OsJ_18826, phosphatidate phosphatase in Oryza sativa [B9FJI4]

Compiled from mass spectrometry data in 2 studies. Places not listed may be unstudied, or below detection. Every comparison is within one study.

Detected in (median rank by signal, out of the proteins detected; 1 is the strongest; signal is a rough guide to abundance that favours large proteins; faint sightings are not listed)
- seed | rank 3300 of 6000 (1 study)
- leaf | rank 5200 of 7700 (2 studies)

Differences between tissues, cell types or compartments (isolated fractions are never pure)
- Oryza sativa; seed vs leaf: 1.7-fold higher (n=3)